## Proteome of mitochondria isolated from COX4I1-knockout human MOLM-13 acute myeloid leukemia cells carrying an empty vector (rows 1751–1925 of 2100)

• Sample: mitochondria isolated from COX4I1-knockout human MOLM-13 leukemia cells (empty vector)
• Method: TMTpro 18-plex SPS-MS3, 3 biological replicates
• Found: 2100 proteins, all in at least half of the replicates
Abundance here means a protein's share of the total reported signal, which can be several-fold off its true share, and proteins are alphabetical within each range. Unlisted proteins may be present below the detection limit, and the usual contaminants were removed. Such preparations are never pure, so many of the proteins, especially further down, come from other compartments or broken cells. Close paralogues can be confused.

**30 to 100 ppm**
• Aflatoxin B1 aldehyde reductase member 2 (AKR7A2) [O43488]; annotated in: mitochondrion and Golgi
• THO complex subunit 4 (ALYREF) [Q86V81]; annotated in: nucleus and cytoplasm
• Ankyrin repeat and KH domain-containing protein 1 (ANKHD1) [Q8IWZ3]; annotated in: cytoplasm
• Serine/threonine-protein phosphatase 6 regulatory ankyrin repeat subunit B (ANKRD44) [Q8N8A2]
• AP-2 complex subunit mu (AP2M1) [Q96CW1]; annotated in: cell membrane and membrane
• ADP-ribosylation factor 4 (ARF4) [P18085]; annotated in: Golgi and membrane
• ADP-ribosylation factor GTPase-activating protein 1 (ARFGAP1) [Q8N6T3]; annotated in: cytoplasm and Golgi
• ATPase family AAA domain-containing protein 3B (ATAD3B) [Q5T9A4]; annotated in: mitochondrion
• Beta-1,3-galactosyltransferase 6 (B3GALT6) [Q96L58]; annotated in: Golgi
• Bcl-2-like protein 13 (BCL2L13) [Q9BXK5]; annotated in: mitochondrion and nucleus
• BH3-interacting domain death agonist (BID) [P55957]; annotated in: cytoplasm and mitochondrion
• Complement C3 (C3) [P01024]; annotated in: secreted and cell surface
• Calpain-1 catalytic subunit (CAPN1) [P07384]; annotated in: cytoplasm and cell membrane
• F-actin-capping protein subunit alpha-2 (CAPZA2) [P47755]
• Cysteine--tRNA ligase, cytoplasmic (CARS1) [P49589]; annotated in: cytoplasm
• Coiled-coil domain-containing protein 93 (CCDC93) [Q567U6]; annotated in: early endosome
• T-cell surface glycoprotein CD4 (CD4) [P01730]; annotated in: cell membrane
• Complement component C1q receptor (CD93) [Q9NPY3]; annotated in: cell membrane
• Hsp90 co-chaperone Cdc37 (CDC37) [Q16543]; annotated in: cytoplasm
• Cyclin-dependent kinase 6 (CDK6) [Q00534]; annotated in: cytoplasm and nucleus
• Calcium homeostasis endoplasmic reticulum protein (CHERP) [Q8IWX8]; annotated in: cytoplasm and perinuclear region
• Chitinase-3-like protein 1 (CHI3L1) [P36222]; annotated in: secreted and extracellular space
• Charged multivesicular body protein 4a (CHMP4A) [Q9BY43]; annotated in: cytoplasmic vesicle membrane and late endosome membrane
• Cyclin-dependent kinases regulatory subunit 1 (CKS1B) [P61024]
• Clustered mitochondria protein homolog (CLUH) [O75153]; annotated in: cytoplasm and cytoplasmic granule
• Conserved oligomeric Golgi complex subunit 4 (COG4) [Q9H9E3]; annotated in: cytoplasm and cytosol
• Cytochrome c oxidase subunit 5A, mitochondrial (COX5A) [P20674]; annotated in: mitochondrion
• Cytochrome c oxidase subunit 6B1 (COX6B1) [P14854]; annotated in: mitochondrion
• Cytochrome c oxidase subunit 6C (COX6C) [P09669]; annotated in: mitochondrion
• Probable serine carboxypeptidase CPVL (CPVL) [Q9H3G5]
• C-terminal-binding protein 2 (CTBP2) [P56545]; annotated in: nucleus and synapse
• Pre-mRNA-splicing factor CWC22 homolog (CWC22) [Q9HCG8]; annotated in: nucleus
• Dolichyl-diphosphooligosaccharide--protein glycosyltransferase subunit DAD1 (DAD1) [P61803]; annotated in: endoplasmic reticulum
• Lipoamide acyltransferase component of branched-chain alpha-keto acid dehydrogenase complex, mitochondrial (DBT) [P11182]; annotated in: mitochondrion
• ATP-dependent RNA helicase DDX24 (DDX24) [Q9GZR7]; annotated in: cytoplasm and nucleus
• DnaJ homolog subfamily C member 10 (DNAJC10) [Q8IXB1]; annotated in: endoplasmic reticulum
• Developmentally-regulated GTP-binding protein 1 (DRG1) [Q9Y295]; annotated in: nucleus and cytoplasm
• Eukaryotic translation initiation factor 4H (EIF4H) [Q15056]; annotated in: cytoplasm and perinuclear region
• EARP and GARP complex-interacting protein 1 (EIPR1) [Q53HC9]; annotated in: Golgi
• Ena/VASP-like protein (EVL) [Q9UI08]; annotated in: cytoplasm and cytoskeleton
• RNA-binding protein EWS (EWSR1) [Q01844]; annotated in: nucleus and cytoplasm
• Exocyst complex component 3 (EXOC3) [O60645]; annotated in: cytoplasm and perinuclear region
• Exocyst complex component 7 (EXOC7) [Q9UPT5]; annotated in: cytoplasm and cytosol
• Exosome complex component RRP41 (EXOSC4) [Q9NPD3]; annotated in: cytoplasm and nucleus
• Phenylalanine--tRNA ligase alpha subunit (FARSA) [Q9Y285]; annotated in: cytoplasm
• FAST kinase domain-containing protein 3, mitochondrial (FASTKD3) [Q14CZ7]; annotated in: mitochondrion
• Mitochondrial fission 1 protein (FIS1) [Q9Y3D6]; annotated in: mitochondrion and peroxisome
• FAD synthase (FLAD1) [Q8NFF5]; annotated in: mitochondrion and cytoplasm
• Protein flightless-1 homolog (FLII) [Q13045]; annotated in: nucleus and cytoplasm
• Flotillin-1 (FLOT1) [O75955]; annotated in: cell membrane and endosome
• Ferritin light chain (FTL) [P02792]; annotated in: cytoplasmic vesicle and autophagosome
• Far upstream element-binding protein 1 (FUBP1) [Q96AE4]; annotated in: nucleus
• RNA-binding protein FXR1 (FXR1) [P51114]; annotated in: cytoplasm and cytoplasmic ribonucleoprotein granule
• Alpha-galactosidase A (GLA) [P06280]; annotated in: lysosome
• Beta-galactosidase (GLB1) [P16278]; annotated in: lysosome and cytoplasm
• Glycosyltransferase 8 domain-containing protein 1 (GLT8D1) [Q68CQ7]; annotated in: membrane
• GEM-interacting protein (GMIP) [Q9P107]
• Golgi reassembly-stacking protein 2 (GORASP2) [Q9H8Y8]; annotated in: Golgi and endoplasmic reticulum
• Glyoxylate reductase/hydroxypyruvate reductase (GRHPR) [Q9UBQ7]
• Progranulin (GRN) [P28799]; annotated in: secreted and lysosome
• Histone H2B type 2-E (H2BC21) [Q16778]; annotated in: nucleus and chromosome
• Hepatoma-derived growth factor (HDGF) [P51858]; annotated in: nucleus and cytoplasm
• Putative HLA class I histocompatibility antigen, alpha chain H (HLA-H) [P01893]; annotated in: cell membrane
• High mobility group protein HMG-I/HMG-Y (HMGA1) [P17096]; annotated in: nucleus and chromosome
• Inactive hydroxysteroid dehydrogenase-like protein 1 (HSDL1) [Q3SXM5]; annotated in: mitochondrion
• Isopentenyl-diphosphate Delta-isomerase 1 (IDI1) [Q13907]; annotated in: peroxisome
• L-amino-acid oxidase (IL4I1) [Q96RQ9]; annotated in: secreted and lysosome
• Scaffold protein ILK (ILK) [Q13418]; annotated in: cell junction and focal adhesion
• Integrin-linked kinase-associated serine/threonine phosphatase 2C (ILKAP) [Q9H0C8]; annotated in: cytoplasm
• Iron-sulfur cluster assembly 2 homolog, mitochondrial (ISCA2) [Q86U28]; annotated in: mitochondrion
• Inositol 1,4,5-trisphosphate receptor-interacting protein (ITPRIP) [Q8IWB1]; annotated in: cell membrane and nucleus
• ER lumen protein-retaining receptor 1 (KDELR1) [P24390]; annotated in: Golgi and cytoplasmic vesicle
• Importin subunit alpha-1 (KPNA2) [P52292]; annotated in: cytoplasm and nucleus
• Protein KRI1 homolog (KRI1) [Q8N9T8]
• KRR1 small subunit processome component homolog (KRR1) [Q13601]; annotated in: nucleus and nucleolus
• Leupaxin (LPXN) [O60711]; annotated in: cytoplasm and cell junction
• Lymphocyte antigen 75 (LY75) [O60449]; annotated in: membrane
• Acyl-protein thioesterase 2 (LYPLA2) [O95372]; annotated in: cytoplasm
• Microtubule-associated protein 4 (MAP4) [P27816]; annotated in: cytoplasm and cytoskeleton
• MICAL-like protein 1 (MICALL1) [Q8N3F8]; annotated in: recycling endosome membrane and late endosome membrane
• Methylmalonyl-CoA mutase, mitochondrial (MMUT) [P22033]; annotated in: mitochondrion and cytoplasm
• Methylthioribose-1-phosphate isomerase (MRI1) [Q9BV20]; annotated in: nucleus and cytoplasm
• Large ribosomal subunit protein mL50 (MRPL50) [Q8N5N7]; annotated in: mitochondrion
• Large ribosomal subunit protein mL53 (MRPL53) [Q96EL3]; annotated in: mitochondrion
• Small ribosomal subunit protein bS16m (MRPS16) [Q9Y3D3]; annotated in: mitochondrion
• ATP synthase F(0) complex subunit a (MT-ATP6) [P00846]; annotated in: mitochondrion
• Myeloid-derived growth factor (MYDGF) [Q969H8]; annotated in: secreted and endoplasmic reticulum
• Unconventional myosin-Ic (MYO1C) [O00159]; annotated in: cytoplasm and nucleus
• Nascent polypeptide-associated complex subunit alpha (NACA) [Q13765]; annotated in: cytoplasm and nucleus
• Nucleosome assembly protein 1-like 1 (NAP1L1) [P55209]; annotated in: nucleus and melanosome
• Asparaginyl-tRNA synthetase (NARS2) [Q96I59]; annotated in: mitochondrion
• Nicastrin (NCSTN) [Q92542]; annotated in: membrane and cytoplasmic vesicle membrane
• NADH dehydrogenase [ubiquinone] flavoprotein 3, mitochondrial (NDUFV3) [P56181]; annotated in: mitochondrion
• Nucleolar complex protein 2 homolog (NOC2L) [Q9Y3T9]; annotated in: nucleus and nucleoplasm
• Nucleolar complex protein 4 homolog (NOC4L) [Q9BVI4]; annotated in: nucleus and nucleolus
• Puromycin-sensitive aminopeptidase-like protein (NPEPPSL1) [A6NEC2]
• Nucleoporin NUP35 (NUP35) [Q8NFH5]; annotated in: nucleus and nuclear pore complex
• Nucleoporin Nup37 (NUP37) [Q8NFH4]; annotated in: chromosome and centromere
• Nuclear pore complex protein Nup85 (NUP85) [Q9BW27]; annotated in: nucleus and nuclear pore complex
• Serine/threonine-protein kinase OSR1 (OXSR1) [O95747]; annotated in: cytoplasm
• Poly(rC)-binding protein 2 (PCBP2) [Q15366]; annotated in: nucleus and cytoplasm
• Pyruvate dehydrogenase protein X component, mitochondrial (PDHX) [O00330]; annotated in: mitochondrion
• Proline-, glutamic acid- and leucine-rich protein 1 (PELP1) [Q8IZL8]; annotated in: nucleus and nucleolus
• Pescadillo homolog (PES1) [O00541]; annotated in: nucleus and nucleolus
• Urokinase plasminogen activator surface receptor (PLAUR) [Q03405]; annotated in: cell membrane and cell projection
• Plasminogen receptor (KT) (PLGRKT) [Q9HBL7]; annotated in: cell membrane
• DNA-directed RNA polymerases I and III subunit RPAC1 (POLR1C) [O15160]; annotated in: nucleus and nucleolus
• DNA-directed RNA polymerases I, II, and III subunit RPABC3 (POLR2H) [P52434]; annotated in: nucleus and nucleolus
• DNA-directed RNA polymerase, mitochondrial (POLRMT) [O00411]; annotated in: mitochondrion
• Peptidyl-prolyl cis-trans isomerase H (PPIH) [O43447]; annotated in: nucleus and cytoplasm
• Inositol hexakisphosphate and diphosphoinositol-pentakisphosphate kinase 2 (PPIP5K2) [O43314]; annotated in: cytoplasm and cytosol
• Protein phosphatase 1 regulatory subunit 12A (PPP1R12A) [O14974]; annotated in: cytoplasm and cytoskeleton
• Neurabin-2 (PPP1R9B) [Q96SB3]; annotated in: cytoplasm and cytoskeleton
• cAMP-dependent protein kinase catalytic subunit beta (PRKACB) [P22694]; annotated in: cytoplasm and cell membrane
• Protein PRRC2A (PRRC2A) [P48634]; annotated in: cytoplasm and nucleus
• Protein prune homolog 2 (PRUNE2) [Q8WUY3]; annotated in: cytoplasm
• 26S proteasome regulatory subunit 6B (PSMC4) [P43686]; annotated in: cytoplasm and nucleus
• 26S proteasome non-ATPase regulatory subunit 8 (PSMD8) [P48556]
• Paraspeckle component 1 (PSPC1) [Q8WXF1]; annotated in: nucleus and nucleolus
• Prostaglandin F2 receptor negative regulator (PTGFRN) [Q9P2B2]; annotated in: endoplasmic reticulum and Golgi
• Tyrosine-protein phosphatase non-receptor type 11 (PTPN11) [Q06124]; annotated in: cytoplasm and nucleus
• Apoptosis-associated speck-like protein containing a CARD (PYCARD) [Q9ULZ3]; annotated in: cytoplasm and inflammasome
• Ras-related protein Rab-6B (RAB6B) [Q9NRW1]; annotated in: Golgi and endoplasmic reticulum
• RNA-binding protein 25 (RBM25) [P49756]; annotated in: nucleus and cytoplasm
• Regulator of chromosome condensation (RCC1) [P18754]; annotated in: nucleus and chromosome
• Reticulocalbin-2 (RCN2) [Q14257]; annotated in: endoplasmic reticulum
• GTP-binding protein Rheb (RHEB) [Q15382]; annotated in: endomembrane system and lysosome
• Ribonuclease H2 subunit A (RNASEH2A) [O75792]; annotated in: nucleus
• RRP12-like protein (RRP12) [Q5JTH9]; annotated in: nucleus and nucleolus
• Ribosomal RNA processing protein 1 homolog B (RRP1B) [Q14684]; annotated in: nucleus and nucleolus
• U3 small nucleolar RNA-interacting protein 2 (RRP9) [O43818]; annotated in: nucleus and nucleolus
• Protein S100-A11 (S100A11) [P31949]; annotated in: cytoplasm and nucleus
• Stromal cell-derived factor 2 (SDF2) [Q99470]; annotated in: secreted
• Protein transport protein Sec61 subunit gamma (SEC61G) [P60059]; annotated in: endoplasmic reticulum
• Leukocyte elastase inhibitor (SERPINB1) [P30740]; annotated in: secreted and cytoplasm
• Splicing factor 3A subunit 1 (SF3A1) [Q15459]; annotated in: nucleus
• Small glutamine-rich tetratricopeptide repeat-containing protein alpha (SGTA) [O43765]; annotated in: cytoplasm and nucleus
• SH3 domain-binding protein 1 (SH3BP1) [Q9Y3L3]; annotated in: cell projection and cell junction
• Tyrosine-protein phosphatase non-receptor type substrate 1 (SIRPA) [P78324]; annotated in: membrane
• Neutral amino acid transporter B(0) (SLC1A5) [Q15758]; annotated in: cell membrane and melanosome
• Electrogenic aspartate/glutamate antiporter SLC25A12, mitochondrial (SLC25A12) [O75746]; annotated in: mitochondrion
• Long-chain fatty acid transport protein 1 (SLC27A1) [Q6PCB7]; annotated in: cell membrane and endomembrane system
• Proton-coupled zinc antiporter SLC30A9, mitochondrial (SLC30A9) [Q6PML9]; annotated in: mitochondrion and nucleus
• STE20-like serine/threonine-protein kinase (SLK) [Q9H2G2]; annotated in: cytoplasm
• Sorting nexin-3 (SNX3) [O60493]; annotated in: early endosome and cytoplasmic vesicle
• Signal recognition particle subunit SRP54 (SRP54) [P61011]; annotated in: nucleus and cytoplasm
• Signal transducer and activator of transcription 1-alpha/beta (STAT1) [P42224]; annotated in: cytoplasm and nucleus
• Small ubiquitin-related modifier 2 (SUMO2) [P61956]; annotated in: nucleus and pml body
• SUN domain-containing protein 2 (SUN2) [Q9UH99]; annotated in: nucleus and endosome membrane
• E3 ubiquitin-protein ligase synoviolin (SYVN1) [Q86TM6]; annotated in: endoplasmic reticulum
• F-box-like/WD repeat-containing protein TBL1XR1 (TBL1XR1) [Q9BZK7]; annotated in: nucleus
• Thromboxane-A synthase (TBXAS1) [P24557]; annotated in: endoplasmic reticulum
• Transforming growth factor beta-1 proprotein (TGFB1) [P01137]; annotated in: secreted and extracellular space
• TGF-beta receptor type-1 (TGFBR1) [P36897]; annotated in: cell membrane and cell junction
• Thrombomodulin (THBD) [P07204]; annotated in: membrane
• Transmembrane emp24 domain-containing protein 1 (TMED1) [Q13445]; annotated in: cell membrane and endoplasmic reticulum
• Sigma intracellular receptor 2 (TMEM97) [Q5BJF2]; annotated in: rough endoplasmic reticulum membrane and nucleus
• Tropomodulin-3 (TMOD3) [Q9NYL9]; annotated in: cytoplasm and cytoskeleton
• E3 ubiquitin-protein ligase TRIM56 (TRIM56) [Q9BRZ2]; annotated in: cytoplasm
• E3 ubiquitin-protein ligase TRIP12 (TRIP12) [Q14669]; annotated in: nucleus and nucleoplasm
• CCA tRNA nucleotidyltransferase 1, mitochondrial (TRNT1) [Q96Q11]; annotated in: mitochondrion and cytoplasm
• Twinkle mtDNA helicase (TWNK) [Q96RR1]; annotated in: mitochondrion
• Thioredoxin domain-containing protein 17 (TXNDC17) [Q9BRA2]; annotated in: cytoplasm
• Thioredoxin-like protein 1 (TXNL1) [O43396]; annotated in: cytoplasm and nucleus
• Splicing factor U2AF 35 kDa subunit (U2AF1) [Q01081]; annotated in: nucleus
• NEDD8-activating enzyme E1 catalytic subunit (UBA3) [Q8TBC4]
• Ubiquitin-conjugating enzyme E2 N (UBE2N) [P61088]; annotated in: nucleus and cytoplasm
• Upstream-binding protein 1 (UBP1) [Q9NZI7]; annotated in: nucleus
• Ubiquitin carboxyl-terminal hydrolase isozyme L5 (UCHL5) [Q9Y5K5]; annotated in: cytoplasm and nucleus
• Protein unc-45 homolog A (UNC45A) [Q9H3U1]; annotated in: cytoplasm and perinuclear region
• Ubiquitin carboxyl-terminal hydrolase 39 (USP39) [Q53GS9]; annotated in: nucleus
• Ubiquitin carboxyl-terminal hydrolase 7 (USP7) [Q93009]; annotated in: nucleus and cytoplasm
• Utrophin (UTRN) [P46939]; annotated in: postsynaptic cell membrane and cytoplasm
• Vesicle-associated membrane protein-associated protein B/C (VAPB) [O95292]; annotated in: endoplasmic reticulum
• 14-3-3 protein theta (YWHAQ) [P27348]; annotated in: cytoplasm